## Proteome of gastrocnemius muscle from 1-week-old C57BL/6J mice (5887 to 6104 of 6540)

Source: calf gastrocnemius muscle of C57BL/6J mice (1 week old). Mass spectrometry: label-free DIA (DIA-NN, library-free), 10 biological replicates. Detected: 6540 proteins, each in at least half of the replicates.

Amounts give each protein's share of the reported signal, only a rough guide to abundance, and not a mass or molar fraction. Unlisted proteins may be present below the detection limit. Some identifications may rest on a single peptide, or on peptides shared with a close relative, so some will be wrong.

Rgma: 2.2 ppm; Ints10: 2.2 ppm, found in 7 of 10; Emg1: 2.2 ppm, found in 5 of 10; Gm50478: 2.2 ppm, found in 6 of 10; Nbn: 2.2 ppm, found in 7 of 10; Ints12: 2.2 ppm, found in 6 of 10; Snx30: 2.2 ppm, found in 6 of 10; Pklr: 2.2 ppm, found in 5 of 10; Gfra2: 2.2 ppm, found in 6 of 10.
Elmo2: 2.2 ppm, found in 6 of 10; Soat1: 2.1 ppm, found in 7 of 10; Wdr48: 2.1 ppm, found in 6 of 10; Tbl3: 2.1 ppm, found in 5 of 10; Dhx16: 2.1 ppm, found in 6 of 10; Grin3a: 2.1 ppm, found in 5 of 10; Phospho2: 2.1 ppm, found in 6 of 10; Ldlr: 2.1 ppm, found in 8 of 10; Sirt3: 2.1 ppm, found in 5 of 10.
Colgalt2: 2.1 ppm, found in 6 of 10; Urb2: 2.1 ppm, found in 6 of 10; Rhoj: 2.1 ppm, found in 7 of 10; Casp2: 2.1 ppm, found in 9 of 10; Ak5: 2.1 ppm, found in 5 of 10; Dcaf5: 2.1 ppm, found in 7 of 10; Rnf25: 2.1 ppm, found in 8 of 10; Rnf13: 2.1 ppm, found in 6 of 10; Amph: 2.1 ppm, found in 7 of 10.
Ift20: 2.1 ppm; Qtrt1: 2.1 ppm, found in 6 of 10; Hsd11b2: 2.1 ppm, found in 6 of 10; Ddx27: 2.1 ppm, found in 5 of 10; H1-6: 2.1 ppm, found in 6 of 10; Pola1: 2.1 ppm, found in 7 of 10; Sco2: 2.1 ppm, found in 6 of 10; Arhgap6: 2.1 ppm, found in 7 of 10; Rnd3: 2.1 ppm, found in 5 of 10.
Ugt8: 2.1 ppm, found in 8 of 10; N4bp2: 2.1 ppm; Gpr180: 2.1 ppm, found in 5 of 10; Taf6: 2.1 ppm, found in 8 of 10; Trex1: 2.1 ppm, found in 9 of 10; Snx15: 2.1 ppm, found in 8 of 10; Xdh: 2.1 ppm, found in 5 of 10; Ythdf2: 2.1 ppm; Icoslg: 2.1 ppm, found in 9 of 10.
Bptf: 2.1 ppm, found in 6 of 10; Pam: 2.1 ppm, found in 6 of 10; Ythdc2: 2.1 ppm, found in 6 of 10; Ptpn21: 2.1 ppm, found in 5 of 10; Kalrn: 2.1 ppm, found in 5 of 10; Abcd2: 2.1 ppm, found in 5 of 10; Ppm1l: 2.1 ppm, found in 5 of 10; Phf23: 2.1 ppm, found in 7 of 10; Stk11: 2.1 ppm, found in 5 of 10.
Alg9: 2.1 ppm, found in 5 of 10; Znf318: 2.1 ppm, found in 8 of 10; Pcf11: 2 ppm, found in 9 of 10; Zfy2: 2 ppm, found in 7 of 10; Pole4: 2 ppm, found in 6 of 10; Lrrc75a: 2 ppm, found in 8 of 10; Mea1: 2 ppm, found in 5 of 10; Fhit: 2 ppm, found in 6 of 10; Casz1: 2 ppm, found in 5 of 10.
Apcs: 2 ppm, found in 6 of 10; Zfp91: 2 ppm, found in 7 of 10; Sestd1: 2 ppm, found in 5 of 10; Aff4: 2 ppm, found in 8 of 10; Wipf2: 2 ppm, found in 7 of 10; Mad2l1bp: 2 ppm; Dcp1a: 2 ppm, found in 7 of 10; Tyms: 2 ppm, found in 6 of 10; Vmn1r68: 2 ppm, found in 5 of 10.
Fam91a1: 2 ppm, found in 5 of 10; Kif1c: 2 ppm, found in 5 of 10; Cers1: 2 ppm, found in 5 of 10; Unk: 2 ppm, found in 9 of 10; Chst14: 2 ppm, found in 8 of 10; Klhdc2: 2 ppm, found in 6 of 10; Fyb1: 2 ppm, found in 5 of 10; Pwp2: 2 ppm, found in 5 of 10; Efcab14: 2 ppm, found in 8 of 10.
Cpb2: 2 ppm, found in 8 of 10; Gm43218: 2 ppm, found in 5 of 10; Aplf: 2 ppm, found in 6 of 10; Myct1: 2 ppm, found in 7 of 10; Tpst1: 2 ppm, found in 6 of 10; Taf12: 2 ppm, found in 5 of 10; Ccpg1: 2 ppm, found in 5 of 10; Caskin2: 2 ppm, found in 6 of 10; Adgra2: 2 ppm, found in 9 of 10.
Elp6: 1.9 ppm, found in 5 of 10; Galnt7: 1.9 ppm, found in 6 of 10; Zer1: 1.9 ppm, found in 7 of 10; Tsc1: 1.9 ppm, found in 8 of 10; Tk1: 1.9 ppm, found in 5 of 10; Haus7: 1.9 ppm, found in 7 of 10; Inpp5d: 1.9 ppm, found in 7 of 10; Myzap: 1.9 ppm; Efr3a: 1.9 ppm, found in 6 of 10.
Ighv14-2: 1.9 ppm, found in 5 of 10; Apod: 1.9 ppm, found in 7 of 10; Tmem233: 1.9 ppm, found in 6 of 10; Nvl: 1.9 ppm, found in 6 of 10; Bloc1s5: 1.9 ppm, found in 6 of 10; Tspan18: 1.9 ppm, found in 6 of 10; Cdkal1: 1.9 ppm, found in 5 of 10; C1qa: 1.9 ppm, found in 7 of 10; Crtc1: 1.9 ppm, found in 5 of 10.
Gpn3: 1.9 ppm, found in 6 of 10; Rapgef2: 1.9 ppm, found in 6 of 10; Vps13d: 1.9 ppm, found in 7 of 10; Neu2: 1.9 ppm, found in 6 of 10; Slc27a3: 1.9 ppm, found in 6 of 10; Acot11: 1.9 ppm, found in 6 of 10; Traf6: 1.9 ppm, found in 5 of 10; Pax7: 1.9 ppm, found in 5 of 10; Ube3b: 1.9 ppm, found in 5 of 10.
Pgs1: 1.9 ppm, found in 5 of 10; Cep41: 1.9 ppm, found in 7 of 10; Smg1: 1.9 ppm, found in 6 of 10; Sos1: 1.9 ppm, found in 5 of 10; Alox5: 1.9 ppm, found in 6 of 10; Fbxl20: 1.9 ppm, found in 6 of 10; Cdk13: 1.9 ppm, found in 8 of 10; Qsox2: 1.9 ppm, found in 6 of 10; Mbip: 1.9 ppm, found in 5 of 10.
Trim33: 1.9 ppm, found in 6 of 10; Rangrf: 1.9 ppm, found in 6 of 10; Lsg1: 1.9 ppm, found in 5 of 10; Siae: 1.9 ppm, found in 5 of 10; Ttc39b: 1.9 ppm, found in 6 of 10; Cwc25: 1.9 ppm, found in 5 of 10; Wdr33: 1.9 ppm, found in 5 of 10; Ccnh: 1.9 ppm, found in 6 of 10; Znf532: 1.8 ppm, found in 6 of 10.
Srek1: 1.8 ppm, found in 5 of 10; Nfya: 1.8 ppm, found in 8 of 10; Adck1: 1.8 ppm, found in 5 of 10; Pabir1: 1.8 ppm, found in 5 of 10; Inip: 1.8 ppm, found in 6 of 10; Gps2: 1.8 ppm, found in 6 of 10; Pltp: 1.8 ppm, found in 7 of 10; Svbp: 1.8 ppm, found in 5 of 10; Arhgap23: 1.8 ppm, found in 6 of 10.
Dnal1: 1.8 ppm, found in 5 of 10; Fgd5: 1.8 ppm, found in 6 of 10; Ncoa2: 1.8 ppm, found in 6 of 10; Ints2: 1.8 ppm, found in 6 of 10; Nos1: 1.8 ppm, found in 6 of 10; Nectin1: 1.8 ppm, found in 5 of 10; Dpyd: 1.8 ppm, found in 6 of 10; Galnt16: 1.8 ppm, found in 5 of 10; Rreb1: 1.8 ppm, found in 6 of 10.
Pik3c3: 1.8 ppm, found in 5 of 10; Rbm28: 1.8 ppm, found in 5 of 10; Lrp1b: 1.8 ppm, found in 5 of 10; Telo2: 1.8 ppm, found in 6 of 10; Dhx38: 1.8 ppm, found in 6 of 10; Ccdc144b: 1.8 ppm, found in 5 of 10; Leprot: 1.8 ppm, found in 7 of 10; Sash3: 1.8 ppm, found in 5 of 10; Gins2: 1.8 ppm, found in 5 of 10.
Prkdc: 1.8 ppm, found in 6 of 10; Ndrg4: 1.8 ppm, found in 5 of 10; Mark4: 1.8 ppm, found in 6 of 10; Spen: 1.8 ppm; Pid1: 1.8 ppm, found in 6 of 10; Parp4: 1.8 ppm, found in 5 of 10; Lpcat2: 1.8 ppm, found in 6 of 10; Tsc2: 1.8 ppm, found in 6 of 10; Gcat: 1.8 ppm, found in 5 of 10.
Fads2: 1.8 ppm, found in 5 of 10; Spon1: 1.7 ppm, found in 6 of 10; Dph5: 1.7 ppm, found in 5 of 10; Mzt1: 1.7 ppm, found in 5 of 10; Plscr1: 1.7 ppm, found in 9 of 10; Q3TQI7 (Splicing factor C9orf78 homolog): 1.7 ppm, found in 7 of 10; Dars2: 1.7 ppm, found in 5 of 10; Ndc1: 1.7 ppm, found in 5 of 10; Dcun1d3: 1.7 ppm, found in 7 of 10.
Dhx57: 1.7 ppm, found in 6 of 10; Sptlc1: 1.7 ppm, found in 7 of 10; Acvr1: 1.7 ppm, found in 6 of 10; Wnt5a: 1.7 ppm, found in 8 of 10; Taok1: 1.7 ppm, found in 7 of 10; Mettl2: 1.7 ppm, found in 7 of 10; Arhgap5: 1.7 ppm, found in 7 of 10; Tmem168: 1.7 ppm, found in 5 of 10; Mkln1: 1.7 ppm, found in 6 of 10.
Setd1a: 1.7 ppm, found in 5 of 10; Ctdspl2: 1.7 ppm, found in 6 of 10; Selenoo: 1.7 ppm, found in 6 of 10; Pank2: 1.7 ppm, found in 7 of 10; Samd9l: 1.7 ppm, found in 7 of 10; Inpp4a: 1.7 ppm, found in 5 of 10; Fndc3a: 1.7 ppm, found in 5 of 10; Arhgef10: 1.7 ppm, found in 5 of 10; Vps50: 1.7 ppm, found in 6 of 10.
Foxred1: 1.7 ppm, found in 5 of 10; Tpk1: 1.7 ppm, found in 5 of 10; Urgcp: 1.7 ppm, found in 5 of 10; Dkk3: 1.7 ppm, found in 6 of 10; Gpat3: 1.7 ppm, found in 5 of 10; R3hcc1: 1.7 ppm, found in 8 of 10; Cfp: 1.7 ppm; Rbm33: 1.7 ppm, found in 5 of 10; Notch1: 1.7 ppm, found in 5 of 10.
Rab30: 1.7 ppm, found in 6 of 10; Kat7: 1.7 ppm; Usp34: 1.7 ppm, found in 6 of 10; Anapc16: 1.7 ppm, found in 7 of 10; Fut8: 1.7 ppm, found in 5 of 10; Hebp2: 1.7 ppm, found in 6 of 10; Serpina10: 1.7 ppm; Nme4: 1.7 ppm, found in 8 of 10; Zgpat: 1.6 ppm, found in 7 of 10.
Sox6: 1.6 ppm, found in 5 of 10; Utp6: 1.6 ppm, found in 7 of 10.